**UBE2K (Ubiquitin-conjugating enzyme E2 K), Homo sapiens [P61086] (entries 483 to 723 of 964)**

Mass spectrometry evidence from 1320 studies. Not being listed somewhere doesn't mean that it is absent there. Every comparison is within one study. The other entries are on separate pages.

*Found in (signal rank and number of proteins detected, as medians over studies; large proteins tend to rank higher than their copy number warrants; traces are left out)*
- white matter	no. 1400 of 3600 (3 studies, 1300 to 1400)
- NBL-S cells	no. 1400 of 3900 (1 study)
- THP-1 cells (Homo sapiens with Semliki Forest virus)	no. 1600 of 4900 (1 study)
- hTERT-BJ-5ta fibroblasts	no. 1100 of 2300 (1 study)
- HK-2 cells	no. 1600 of 4600 (2 studies, 1400 to 1800)
- cortical organoids	no. 1600 of 4900 (4 studies, 1300 to 2200)
- A431/CCKBR cells	no. 1400 of 3500 (1 study)
- urothelial tumoroids	no. 1400 of 3800 (1 study)
- bone marrow mesenchymal stromal cells	no. 1600 of 4800 (2 studies, 1300 to 1900)
- GP2d cells	no. 1800 of 6200 (1 study)
- OCI-Ly1 cells	no. 2100 of 7900 (1 study)
- liver	no. 1600 of 4700 (19 studies, middle half 1400 to 2000)
- CD8+ T cell clones	no. 1200 of 2800 (1 study)
- lung tumor	no. 1600 of 4700 (5 studies, 1400 to 2000)
- luminal progenitor cells	no. 1800 of 5800 (1 study)
- patient-derived glioblastoma cells	no. 1500 of 4100 (1 study)
- blood neutrophils	no. 1500 of 4000 (7 studies, 940 to 2000)
- exocrine pancreas	no. 1800 of 5800 (2 studies, 950 to 2600)
- SW1990 cells	no. 2000 of 7000 (1 study)
- pheochromocytoma cells	no. 1400 of 3600 (1 study)
- trophectoderm stem cells	no. 1300 of 3000 (1 study)
- U-87 MG cells	no. 2100 of 7900 (2 studies, 1500 to 2600)
- breast tumor	no. 1400 of 3700 (6 studies, 980 to 1800)
- HGEK-16 gingival keratinocytes (Homo sapiens with Aggregatibacter aphrophilus)	no. 1300 of 3300 (1 study)
- cytotrophoblast progenitor cells	no. 1300 of 2900 (1 study)
- NCI-H1568 cells	no. 2000 of 7200 (1 study)
- H226 cells	no. 1300 of 3100 (1 study)
- pancreatic neuroendocrine neoplasm	no. 2000 of 7000 (1 study)
- HGEK-16 gingival keratinocytes (Homo sapiens with Aggregatibacter aphrophilus with Aggregatibacter actinomycetemcomitans)	no. 1400 of 3300 (1 study)
- breast	no. 1800 of 5900 (3 studies, 1300 to 2600)
- bone marrow leukemic blasts	no. 1100 of 2200 (1 study)
- DKFZ-BT66 cells	no. 1800 of 5700 (1 study)
- adipocytes	no. 1400 of 3700 (2 studies, 1300 to 1600)
- SK-HEP-1 cells	no. 1400 of 3600 (1 study)
- cardiac organoids	no. 1700 of 5200 (2 studies, 1100 to 2300)
- pancreas	no. 1600 of 4500 (5 studies, 1600 to 2100)
- trigeminal ganglion	no. 1100 of 2300 (1 study)
- cancer cell lines	no. 2000 of 6900 (2 studies, 1600 to 2400)
- MEL202 R625G-DEG cells	no. 2100 of 7900 (1 study)
- adipose-derived stem cells	no. 1300 of 3100 (1 study)
- HUVEC-CS cells	no. 1800 of 5900 (1 study)
- OVCAR-3 cells	no. 2200 of 8700 (2 studies, 630 to 3800)
- low-grade serous ovarian cancer cells	no. 1400 of 3400 (1 study)
- AML blasts	no. 1800 of 5800 (2 studies, 1800 to 1900)
- brainstem organoids	no. 1300 of 3000 (1 study)
- femoral artery	no. 1500 of 3600 (1 study)
- meibomian gland carcinoma cells	no. 1500 of 3800 (1 study)
- pericytes	no. 2000 of 6500 (1 study)
- stem cell-derived cardiomyocyte aggregates	no. 1500 of 4000 (1 study)
- HFFF2 cells (Homo sapiens with Human betaherpesvirus 5)	no. 2000 of 6800 (1 study)
- iPSC-derived neuronal cells	no. 2100 of 7600 (1 study)
- urinary bladder	no. 1700 of 4600 (1 study)
- lung microvascular endothelial cells	no. 1700 of 4600 (1 study)
- Huh7 cells (Homo sapiens with Severe acute respiratory syndrome coronavirus 2)	no. 1900 of 5900 (2 studies, 1700 to 2100)
- bone marrow plasma cells	no. 1900 of 5900 (1 study)
- B-ALL cells	no. 1000 of 1800 (1 study)
- LNCaP AI cells	no. 2000 of 6700 (1 study)
- infected red blood cells (Plasmodium falciparum with Homo sapiens)	no. 1100 of 1900 (1 study)
- LM2 cells	no. 2100 of 7400 (1 study)
- LM3 cells	no. 1800 of 5300 (1 study)
- RCC4 cells	no. 2000 of 6300 (1 study)
- acute myeloid leukemia cells	no. 1600 of 4300 (1 study)
- WM-266-4 cells	no. 1200 of 2500 (1 study)
- IMR-90 cells	no. 2200 of 7500 (1 study)
- iPSC-derived neural cells	no. 2300 of 8300 (1 study)
- HFFF2 cells	no. 2000 of 6700 (1 study)
- CD4+CCR6+ T cells	no. 1800 of 5000 (1 study)
- KG-1 cells	no. 1900 of 6000 (1 study)
- tumor-associated macrophages	no. 1700 of 4700 (2 studies, 1100 to 2300)
- MRC-5 cells	no. 1700 of 4700 (2 studies, 1400 to 2000)
- liver microtissues	no. 910 of 1300 (1 study)
- monocytes	no. 1400 of 2900 (4 studies, 1100 to 1600)
- nasal epithelium ALI culture	no. 1700 of 4300 (1 study)
- oral squamous cell carcinoma	no. 1700 of 4600 (1 study)
- HFF-1 cells (Homo sapiens with Monkeypox virus)	no. 1400 of 3000 (1 study)
- induced regulatory T cells	no. 1500 of 3500 (1 study)
- RPTEC/TERT1 cells	no. 1500 of 3300 (2 studies, 1200 to 1700)
- brainstem	no. 1600 of 4000 (1 study)
- MRC-5 cells (Homo sapiens with Simian adenovirus Y25 with Severe acute respiratory syndrome coronavirus 2)	no. 1900 of 5900 (1 study)
- HMC3 cells	no. 2300 of 8100 (2 studies, 1800 to 2800)
- LNCaP-abl cells	no. 1100 of 1900 (1 study)
- iPSC-derived cardiac cells	no. 2100 of 6800 (1 study)
- cerebral cortex	no. 1700 of 4600 (6 studies, 630 to 2000)
- sperm	no. 1700 of 4500 (6 studies, 1300 to 2100)
- Panc 10.05 cells	no. 1900 of 5500 (1 study)
- endometrium	no. 1600 of 4000 (1 study)
- Huh7 cells (Homo sapiens with SARS coronavirus)	no. 2100 of 6500 (1 study)
- induced hepatocytes	no. 2000 of 5900 (1 study)
- CD34+ bone marrow cells	no. 1700 of 4100 (1 study)
- vertebra	no. 2000 of 5700 (1 study)
- limbal epithelial stem cells	no. 1700 of 4100 (1 study)
- OCI cells	no. 1400 of 2900 (1 study)
- CuFi-5 cells	no. 1600 of 3700 (1 study)
- epidermis	no. 1100 of 1900 (1 study)
- myoblasts	no. 1500 of 3400 (1 study)
- kidney tubules	no. 1800 of 5000 (1 study)
- A549 cells (Homo sapiens with Human adenovirus C serotype 5)	no. 2000 of 5600 (1 study)
- alveolar type 2 epithelial cells	no. 1300 of 2600 (1 study)
- SW1710 cells	no. 1300 of 2500 (1 study)
- cultured breast cell line	no. 2200 of 6900 (1 study)
- nasal epithelium ALI culture (Homo sapiens with Severe acute respiratory syndrome coronavirus 2)	no. 1700 of 4300 (1 study)
- colon mucosa	no. 1600 of 3700 (4 studies, 1200 to 2000)
- low-density neutrophils	no. 1500 of 3200 (1 study)
- pleura	no. 2000 of 5500 (1 study)
- HGEK-16 gingival keratinocytes (Homo sapiens with Aggregatibacter actinomycetemcomitans)	no. 1500 of 3300 (1 study)
- THP-1 macrophages (Homo sapiens with Vaccinia virus)	no. 2200 of 7200 (1 study)
- monocytes (Homo sapiens with Zika virus)	no. 1400 of 2800 (1 study)
- HepaRG cells	no. 1200 of 2200 (2 studies, 1200 to 1300)
- meninges	no. 1300 of 2400 (1 study)
- esophageal epithelium	no. 1300 of 2500 (1 study)
- pancreatic tumor epithelium	no. 1500 of 3200 (1 study)
- sputum	no. 1200 of 1900 (2 studies, 1100 to 1300)
- memory T cells	no. 2000 of 5500 (1 study)
- retinal pigment epithelium	no. 2300 of 7100 (1 study)
- BT-20 cells	no. 2100 of 6000 (2 studies, 1100 to 3100)
- CD34+ hematopoietic stem/progenitor cells	no. 2300 of 7000 (1 study)
- soleus muscle	no. 1800 of 4700 (2 studies, 1400 to 2300)
- H1944 cells	no. 1400 of 2700 (1 study)
- kidney	no. 1600 of 3600 (4 studies, 1200 to 2100)
- iPSC-derived astrocytes (Homo sapiens with JC polyomavirus)	no. 2400 of 7600 (1 study)
- thyroid gland	no. 1700 of 4100 (2 studies, 1600 to 1900)
- neutrophils	no. 1500 of 3100 (4 studies, 1200 to 1600)
- BxPC-3 cells	no. 1600 of 3300 (3 studies, 880 to 1600)
- Huh7 cells (Homo sapiens with Dengue virus)	no. 1200 of 1800 (1 study)
- naive T cells	no. 2000 of 5400 (1 study)
- mature monocyte-derived dendritic cells (Homo sapiens with human herpesvirus 2)	no. 1700 of 3800 (1 study)
- heart	no. 1600 of 3500 (4 studies, 910 to 1700)
- CD8+ T cells	no. 1400 of 2800 (2 studies, 1200 to 1600)
- amniotic fluid cells	no. 1100 of 1800 (3 studies, 1100 to 1500)
- frontal cortex	no. 1700 of 3700 (5 studies, 790 to 2100)
- cerebellum	no. 1700 of 3700 (5 studies, 1400 to 2400)
- foreskin fibroblasts	no. 1500 of 3000 (3 studies, 1300 to 2600)
- A549 cells (Homo sapiens with Simian adenovirus Y25 with Severe acute respiratory syndrome coronavirus 2)	no. 2200 of 6400 (1 study)
- HCA2 fibroblasts	no. 1200 of 2000 (1 study)
- carotid artery	no. 1300 of 2200 (1 study)
- skin	no. 1600 of 3400 (9 studies, middle half 1300 to 1800)
- NCI-H292 cells	no. 1200 of 2000 (1 study)
- SK-N-SH cells (Homo sapiens with Severe acute respiratory syndrome coronavirus 2)	no. 1900 of 4600 (1 study)
- myoblasts (Homo sapiens with Zika virus)	no. 1600 of 3300 (1 study)
- SUIT-2.028 cells	no. 1200 of 1700 (1 study)
- lung	no. 2000 of 5300 (6 studies, 910 to 2300)
- iPSC-derived retinal pigment epithelium	no. 2400 of 7600 (1 study)
- cervical squamous cell carcinoma cells	no. 2200 of 6300 (1 study)
- left ventricle	no. 2000 of 5000 (5 studies, 1300 to 2600)
- peripheral blood AML blasts	no. 2100 of 5500 (1 study)
- fibroblasts (Homo sapiens with human cytomegalovirus)	no. 2300 of 6600 (1 study)
- ileum	no. 1700 of 3500 (1 study)
- SK-N-SH cells (Homo sapiens with Japanese encephalitis virus)	no. 1600 of 3200 (1 study)
- A549 cells (Homo sapiens with Severe acute respiratory syndrome coronavirus 2)	no. 1800 of 4100 (4 studies, 1200 to 2200)
- ACH-3P cells	no. 1400 of 2600 (1 study)
- perirhinal cortex	no. 2000 of 4900 (1 study)
- hepatocytes	no. 1800 of 3800 (6 studies, 1200 to 3200)
- podocytes	no. 1500 of 2700 (2 studies, 950 to 2000)
- skull	no. 2000 of 5100 (1 study)
- pancreatic tumor stroma	no. 1300 of 1900 (1 study)
- Hs 578T cells	no. 2200 of 5600 (2 studies, 1400 to 3000)
- internal thoracic artery endothelial cells	no. 1600 of 3000 (1 study)
- interventricular septum	no. 2100 of 5400 (1 study)
- melanoma tumor	no. 1500 of 2700 (1 study)
- olfactory mucosa	no. 1700 of 3300 (1 study)
- brain	no. 2000 of 4700 (5 studies, 340 to 2300)
- SCC13 cells	no. 1900 of 4400 (1 study)
- skeletal muscle	no. 1600 of 2800 (8 studies, middle half 1200 to 1600)
- SU-DIPGXIII cells	no. 1500 of 2600 (1 study)
- breast cell lines	no. 1400 of 2300 (1 study)
- CA1 region of hippocampus	no. 2100 of 5300 (1 study)
- circulating osteoprogenitor cells	no. 1600 of 2900 (1 study)
- hepatocyte spheroids	no. 1700 of 3200 (3 studies, 1200 to 2100)
- medulla oblongata	no. 1600 of 2900 (1 study)
- HGEK-16 gingival keratinocytes	no. 1600 of 3100 (1 study)
- aortic valve	no. 1800 of 3800 (1 study)
- C3A cells	no. 1700 of 3400 (1 study)
- sensorimotor cortex	no. 1700 of 3200 (1 study)
- fibroblasts (Homo sapiens with Murine respirovirus)	no. 2500 of 7300 (1 study)
- H1975 cells	no. 1600 of 3000 (1 study)
- diffuse intrinsic pontine glioma cells	no. 1500 of 2600 (1 study)
- anterior lens capsule	no. 2200 of 5500 (1 study)
- hippocampus	no. 1900 of 4200 (3 studies, 1700 to 2000)
- left ventricle myocardium	no. 1500 of 2700 (1 study)
- middle temporal gyrus	no. 1700 of 3200 (1 study)
- BEAS-2B cells	no. 1500 of 2500 (3 studies, 550 to 1500)
- OMM2.3 cells	no. 1700 of 3300 (1 study)
- granulosa cells	no. 1900 of 4000 (4 studies, 1600 to 2100)
- testis	no. 2300 of 5700 (1 study)
- 451Lu cells	no. 1900 of 4000 (1 study)
- iPSC-derived cortical neurons	no. 2200 of 5500 (2 studies, 1500 to 2900)
- MAST109 cells	no. 2800 of 8700 (1 study)
- KMS-34 cells	no. 2100 of 4700 (1 study)
- SK-N-SH cells (Homo sapiens with West Nile virus)	no. 1700 of 3200 (1 study)
- myocardium	no. 1600 of 2800 (1 study)
- mammary epithelial and breast cancer cell lines	no. 2000 of 4300 (1 study)
- prostate	no. 2100 of 4700 (2 studies, 1600 to 2500)
- MCF7 and T47D cells	no. 2600 of 7400 (1 study)
- OE33 cells	no. 2100 of 4600 (2 studies, 1600 to 2500)
- RC-K8 cells	no. 2700 of 7800 (1 study)
- HFFF-TERT fibroblasts	no. 2500 of 6900 (2 studies, 2200 to 2900)
- 92-1 cells	no. 1700 of 2900 (1 study)
- HCCLM3 cells	no. 2300 of 5800 (1 study)
- QH cells	no. 1800 of 3500 (1 study)
- right atrial appendage	no. 1900 of 3900 (1 study)
- kidney cortex	no. 2400 of 6200 (1 study)
- KCNR cells	no. 2900 of 8700 (1 study)
- HFFF-TERT fibroblasts (Homo sapiens with human cytomegalovirus)	no. 2400 of 5800 (1 study)
- heart left ventricle	no. 2600 of 6800 (2 studies, 2300 to 2800)
- amnion	no. 1400 of 2100 (1 study)
- K029A cells	no. 2600 of 6600 (1 study)
- Mast97 cells	no. 2900 of 8700 (1 study)
- HFFF-TERT fibroblasts (Homo sapiens with Vaccinia virus)	no. 2600 of 6900 (2 studies, 2400 to 2800)
- glioblastoma primary cells	no. 1800 of 3200 (1 study)
- neural stem cell spheroids	no. 1600 of 2600 (1 study)
- olfactory bulb	no. 1800 of 3000 (2 studies, 1700 to 1800)
- differentiated neurons	no. 1800 of 3200 (1 study)
- SK-N-SH cells	no. 1800 of 3300 (1 study)
- VL-17A cells	no. 2500 of 6100 (1 study)
- mitral valve	no. 1800 of 3000 (1 study)
- thrombus	no. 1600 of 2300 (1 study)
- MKN45 cells	no. 1600 of 2400 (1 study)
- HFF-1 cells (Homo sapiens with Human betaherpesvirus 5)	no. 2300 of 5100 (1 study)
- synovial membrane	no. 2700 of 7000 (1 study)
- occipital artery	no. 2100 of 4200 (1 study)
- JJN-3 cells	no. 3000 of 8400 (1 study)
- D283 Med cells	no. 3200 of 9600 (1 study)
- UPMM2 cells	no. 1800 of 3000 (1 study)
- occipital cortex	no. 2000 of 3800 (1 study)
- right ventricle myocardium	no. 1700 of 2600 (1 study)
- 1BR3-hTERT cells	no. 2800 of 7400 (1 study)
- regulatory T cells	no. 1800 of 3100 (1 study)
- KYSE-270 cells	no. 3000 of 8300 (1 study)
- NCI-H929 cells	no. 3100 of 8500 (1 study)
- iPSC-derived astrocytes	no. 2700 of 6800 (4 studies, 2000 to 3600)
- MDA-MB-231-LM2 cells	no. 2500 of 5600 (1 study)
- pelvis	no. 2500 of 5400 (1 study)
- gingival crevicular fluid (Homo sapiens with microbial community)	no. 1700 of 2500 (1 study)
- paraganglioma	no. 2000 of 3500 (1 study)
- kidney tubulointerstitium	no. 2800 of 6800 (1 study)
- exocrine pancreas parenchyma	no. 1700 of 2500 (1 study)
- SK-MEL-239 cells	no. 2300 of 4700 (1 study)
- temporal lobe	no. 2100 of 3800 (1 study)
- tumor	no. 2700 of 6200 (1 study)
- UPMM3 cells	no. 2000 of 3200 (1 study)
- head and neck squamous cell carcinoma tumor	no. 3300 of 9200 (1 study)